Proteins co-purifying with mCherry-tagged PP1c from Plasmodium berghei gametocytes, compared with untagged control pull-downs

PP1c, the catalytic subunit of protein phosphatase 1, acts through a large set of regulatory partners that direct it to different substrates. Gametocytes, the sexual blood stages, were purified from mice pretreated with phenylhydrazine and given sulfadiazine to clear asexual parasites, using a Plasmodium berghei line expressing mCherry-tagged PP1c. Extracts were pulled down with anti-RFP beads and compared with identical pull-downs from parental untagged parasites.

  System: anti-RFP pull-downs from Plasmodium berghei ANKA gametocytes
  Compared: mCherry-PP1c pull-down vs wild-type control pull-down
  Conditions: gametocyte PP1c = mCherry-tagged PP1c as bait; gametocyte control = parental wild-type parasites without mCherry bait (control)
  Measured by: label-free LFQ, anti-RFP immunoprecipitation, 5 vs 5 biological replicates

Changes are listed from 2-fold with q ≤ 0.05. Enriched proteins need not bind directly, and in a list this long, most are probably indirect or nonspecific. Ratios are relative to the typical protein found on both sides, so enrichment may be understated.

Of 899 proteins tested, 149 were enriched.

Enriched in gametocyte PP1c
symbol	description	fold change	same direction in
PBANKA_1218500	protein phosphatase inhibitor 2, putative	18000-fold	5/5
PBANKA_0621300	conserved Plasmodium protein, unknown function	1200-fold	5/5
PBANKA_1028300	serine/threonine protein phosphatase PP1	1000-fold	5/5
PBANKA_0516600	leucine-rich repeat protein	750-fold	5/5
PBANKA_0601600	conserved protein, unknown function	630-fold	5/5
PBANKA_1003100	pre-mRNA-processing-splicing factor 8, putative	180-fold	5/5
PBANKA_1109800	peptidyl-prolyl cis-trans isomerase, putative	110-fold	5/5
PBANKA_0807000	DNA-directed RNA polymerase II subunit RPB1, putative	26-fold	5/5
PBANKA_0522900	pre-mRNA-splicing helicase BRR2, putative	20-fold	5/5
PBANKA_1202200	U5 small nuclear ribonucleoprotein component, putative	16-fold	5/5
PBANKA_0214000	dynein heavy chain, putative	13-fold	5/5
PBANKA_1009500	NAD(P)H-dependent glutamate synthase, putative	8.3-fold	5/5
PBANKA_1420100	conserved Plasmodium protein, unknown function	7.8-fold	5/5
PBANKA_0312400	DNA-directed RNA polymerase II subunit RPB2, putative	7.8-fold	5/5
PBANKA_0615700	dynein heavy chain, putative	7.7-fold	5/5
PBANKA_0509700	conserved Plasmodium protein, unknown function	6.6-fold	5/5
PBANKA_0406200	conserved Plasmodium protein, unknown function	6.4-fold	5/5
PBANKA_1331400	conserved Plasmodium protein, unknown function	6.4-fold	5/5
PBANKA_0202500	P-loop containing nucleoside triphosphate hydrolase, putative	6.2-fold	5/5
PBANKA_1320200	conserved Plasmodium protein, unknown function	6-fold	5/5
PBANKA_0712100	DNA helicase, putative	5.8-fold	5/5
PBANKA_0716000	structural maintenance of chromosomes protein 3, putative	5.7-fold	5/5
PBANKA_1233500	mRNA-binding protein PUF1	5.4-fold	5/5
PBANKA_0613200	DNA polymerase alpha catalytic subunit A, putative	5.3-fold	5/5
PBANKA_0706700	dicarboxylate/tricarboxylate carrier, putative	4.9-fold	5/5
PBANKA_0917500	structural maintenance of chromosomes protein 1, putative	4.9-fold	5/5
PBANKA_0316000	replication factor C subunit 1, putative	4.6-fold	5/5
PBANKA_1363000	small nuclear ribonucleoprotein E, putative	4.4-fold	5/5
PBANKA_1011400	DNA topoisomerase 2, putative	4.3-fold	5/5
PBANKA_0416100	dynein heavy chain, putative	4.2-fold	5/5
PBANKA_1405000	MORN repeat protein, putative	4.1-fold	5/5
PBANKA_1023000	myosin-specific chaperone UNC, putative	4-fold	5/5
PBANKA_1129100	DNA polymerase epsilon catalytic subunit A, putative	4-fold	5/5
PBANKA_0105400	coatomer alpha subunit, putative	4-fold	5/5
PBANKA_0804300	DNA mismatch repair protein MSH2	3.9-fold	5/5
PBANKA_1027900	small nuclear ribonucleoprotein-associated protein B, putative	3.9-fold	5/5
PBANKA_0706800	DnaJ protein, putative	3.8-fold	5/5
PBANKA_1115200	conserved Plasmodium protein, unknown function	3.8-fold	5/5
PBANKA_1102900	conserved Plasmodium protein, unknown function	3.6-fold	5/5
PBANKA_1348800	conserved Plasmodium protein, unknown function	3.6-fold	5/5
PBANKA_1306900	serine/threonine protein kinase, putative	3.6-fold	5/5
PBANKA_1232500	eukaryotic translation initiation factor 3 subunit B, putative	3.5-fold	5/5
PBANKA_0801500	conserved Plasmodium protein, unknown function	3.4-fold	5/5
PBANKA_1127800	DnaJ protein, putative	3.4-fold	5/5
PBANKA_1035700	WD repeat-containing protein 65, putative	3.4-fold	5/5
PBANKA_0507300	dynein heavy chain, putative	3.3-fold	5/5
PBANKA_1329200	dynein beta chain, putative	3.3-fold	5/5
PBANKA_0823900	DNA-directed RNA polymerase II subunit RPB3, putative	3.3-fold	5/5
PBANKA_0911700	subtilisin-like protease 2	3.2-fold	5/5
PBANKA_1023500	conserved Plasmodium protein, unknown function	3.2-fold	5/5
PBANKA_0315200	small nuclear ribonucleoprotein Sm D2, putative	3.1-fold	5/5
PBANKA_1425900	conserved Plasmodium protein, unknown function	3.1-fold	5/5
PBANKA_1434700	clathrin heavy chain, putative	3.1-fold	5/5
PBANKA_1003400	lysine decarboxylase, putative	3-fold	5/5
PBANKA_1014900	coatomer subunit beta, putative	3-fold	5/5
PBANKA_0601200	dynein heavy chain, putative	3-fold	5/5
PBANKA_0601100	mitochondrial phosphate carrier protein, putative	3-fold	5/5
PBANKA_0925400	dynein heavy chain, putative	3-fold	5/5
PBANKA_1217700	ATP-dependent RNA helicase DDX6	2.9-fold	5/5
PBANKA_0609900	heat shock protein DNAJ homologue Pfj4, putative	2.9-fold	5/5
PBANKA_1404900	26S protease regulatory subunit 10B, putative	2.9-fold	5/5
PBANKA_0306100	6-cysteine protein	2.9-fold	5/5
PBANKA_1331300	conserved Plasmodium protein, unknown function	2.9-fold	5/5
PBANKA_1417900	conserved Plasmodium protein, unknown function	2.8-fold	5/5
PBANKA_0811000	small nuclear ribonucleoprotein Sm D3, putative	2.8-fold	5/5
PBANKA_1409900	AP-1 complex subunit mu-1, putative	2.8-fold	5/5
PBANKA_0802300	E3 ubiquitin-protein ligase, putative	2.8-fold	5/5
PBANKA_0715500	phosphoglucomutase-2	2.8-fold	5/5
CDPK1	Calcium-dependent protein kinase 1	2.8-fold	5/5
PBANKA_0906900	conserved Plasmodium protein, unknown function	2.7-fold	5/5
PBANKA_0604800	eukaryotic translation initiation factor 3 subunit C, putative	2.7-fold	5/5
PBANKA_0314700	replication factor C subunit 2, putative	2.7-fold	5/5
PBANKA_1026300	conserved Plasmodium protein, unknown function	2.7-fold	5/5
PBANKA_0312500	origin recognition complex subunit 5, putative	2.7-fold	5/5
PBANKA_0820700	TLD domain-containing protein	2.6-fold	5/5
PBANKA_0523100	eukaryotic initiation factor 4A-III, putative	2.6-fold	5/5
PBANKA_0204500	LCCL domain-containing protein, putative	2.6-fold	5/5
PBANKA_0801200	erythrocyte membrane-associated antigen, putative	2.6-fold	5/5
PBANKA_0936500	replication factor C subunit 5, putative	2.6-fold	5/5
PBANKA_0913700	coatomer subunit delta, putative	2.6-fold	5/5
PBANKA_0704700	conserved Plasmodium protein, unknown function	2.6-fold	5/5
PBANKA_1365200	thioredoxin-related protein, putative	2.5-fold	5/5
PBANKA_0834300	gamma-tubulin complex component, putative	2.5-fold	5/5
PBANKA_0922800	small nuclear ribonucleoprotein Sm D1, putative	2.5-fold	5/5
PBANKA_1326100	conserved Plasmodium protein, unknown function	2.5-fold	5/5
PBANKA_0209300	actin-related protein	2.5-fold	5/5
PBANKA_1435200	zinc finger protein, putative	2.5-fold	5/5
PBANKA_1461800	26S protease regulatory subunit 8, putative	2.4-fold	5/5
PBANKA_0833600	importin alpha re-exporter, putative	2.4-fold	5/5
PBANKA_0917900	26S protease regulatory subunit 6A, putative	2.4-fold	5/5
PBANKA_0501300	DNA polymerase delta catalytic subunit, putative	2.4-fold	5/5
PBANKA_0104400	nucleoside diphosphate kinase, putative	2.4-fold	5/5
PBANKA_0415500	coatomer subunit beta, putative	2.4-fold	5/5
PBANKA_1432400	perforin-like protein 2	2.4-fold	5/5
PBANKA_0311000	protein transport protein SEC31, putative	2.4-fold	5/5
PBANKA_1415100	choline-phosphate cytidylyltransferase	2.4-fold	5/5
PBANKA_1416900	structural maintenance of chromosomes protein 2, putative	2.4-fold	5/5
PBANKA_1242700	AP-1 complex subunit beta, putative	2.4-fold	5/5
PBANKA_0211300	cysteine desulfurase, putative	2.3-fold	5/5
PBANKA_0611800	N-acetyltransferase, GNAT family, putative	2.3-fold	5/5
PBANKA_0408400	phosphoglycerate mutase, putative	2.3-fold	5/5
PBANKA_1232200	FACT complex subunit SPT16	2.3-fold	5/5
PBANKA_0303600	26S proteasome regulatory subunit RPN1, putative	2.3-fold	5/5
PBANKA_1243900	conserved Plasmodium protein, unknown function	2.3-fold	5/5
PBANKA_1226600	tubulin gamma chain, putative	2.3-fold	5/5
PBANKA_0410400	glycogen synthase kinase 3, putative	2.3-fold	5/5
PBANKA_0414600	40S ribosomal protein S15A, putative	2.3-fold	5/5
PBANKA_1458800	kinesin, putative	2.3-fold	5/5
PBANKA_0715600	26S protease regulatory subunit 6B, putative	2.2-fold	5/5
PBANKA_1108700	structural maintenance of chromosomes protein 4, putative	2.2-fold	5/5
PBANKA_1304400	allantoicase, putative	2.2-fold	5/5
PBANKA_1443000	NIMA related kinase 1, putative	2.2-fold	5/5
PBANKA_1455100	replication factor C subunit 4, putative	2.2-fold	5/5
PBANKA_1326800	replication factor C subunit 3, putative	2.2-fold	5/5
PBANKA_1211300	autophagy-related protein 18, putative	2.2-fold	5/5
PBANKA_0207000	calcium-transporting ATPase, putative	2.2-fold	5/5
PBANKA_1304500	protein SOC3	2.2-fold	5/5
PBANKA_0520200	ADP/ATP transporter on adenylate translocase, putative	2.2-fold	5/5
PBANKA_0917400	armadillo repeat protein PF16	2.2-fold	5/5
PBANKA_1105100	DNA mismatch repair protein MSH6, putative	2.2-fold	5/5
PBANKA_0923200	conserved Apicomplexan protein, unknown function	2.2-fold	5/5
PBANKA_0811600	selenide water dikinase, putative	2.1-fold	5/5
PBANKA_0110400	eukaryotic translation initiation factor 3 subunit L, putative	2.1-fold	5/5
PBANKA_0404000	conserved Plasmodium protein, unknown function	2.1-fold	5/5
PBANKA_0812000	DNA primase large subunit, putative	2.1-fold	5/5
PBANKA_0303300	conserved Plasmodium protein, unknown function	2.1-fold	5/5
PBANKA_0610900	HSP40, subfamily A, putative	2.1-fold	5/5
PBANKA_1410000	26S protease regulatory subunit 7, putative	2.1-fold	5/5
PBANKA_0202700	kinesin-8, putative	2.1-fold	5/5
PBANKA_0836800	erythrocyte membrane associated protein 1	2.1-fold	5/5
PBANKA_1035200	LCCL domain-containing protein	2-fold	5/5
PBANKA_1320100	conserved Plasmodium protein, unknown function	2-fold	5/5
PBANKA_1417300	translocation protein SEC63, putative	2-fold	5/5
PBANKA_0514500	26S proteasome regulatory subunit RPN9, putative	2-fold	5/5

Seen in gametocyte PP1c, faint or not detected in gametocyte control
symbol	protein	replicates detected
PBANKA_1014400	acid phosphatase, putative	5/5
PBANKA_0515500	protein phosphatase inhibitor 3, putative	5/5
PBANKA_0515400	conserved Plasmodium protein, unknown function	5/5
PBANKA_0310800	conserved Plasmodium protein, unknown function	5/5
PBANKA_1441200	conserved Plasmodium protein, unknown function	5/5
PBANKA_0710500	conserved Plasmodium protein, unknown function	5/5
PBANKA_0939700	conserved Plasmodium protein, unknown function	5/5
PBANKA_0311200	conserved Plasmodium protein, unknown function	5/5
PBANKA_0707800	U5 small nuclear ribonucleoprotein 40 kDa protein, putative	5/5
PBANKA_1446100	amino acid transporter, putative	5/5
PBANKA_0943100	CCR4-NOT transcription complex subunit 1, putative	5/5
PBANKA_1360800	conserved Plasmodium protein, unknown function	5/5
PBANKA_1450400	conserved Plasmodium protein, unknown function	5/5
PBANKA_1136200	conserved Plasmodium protein, unknown function	4/5
PBANKA_0708400	small nuclear ribonucleoprotein G, putative	5/5

Inhibitor 2 is the most strongly enriched partner, and the sds22-like leucine-rich repeat protein is also highly enriched; inhibitor 3 is detected only with the tagged bait. Besides spliceosome and RNA polymerase II components, the list includes cohesin subunits SMC1 and SMC3, DNA topoisomerase 2 and replication factors, consistent with a role for PP1 in chromosome handling. Dynein heavy chains and the axonemal protein PF16 likely reflect the flagellar machinery being assembled in male gametocytes.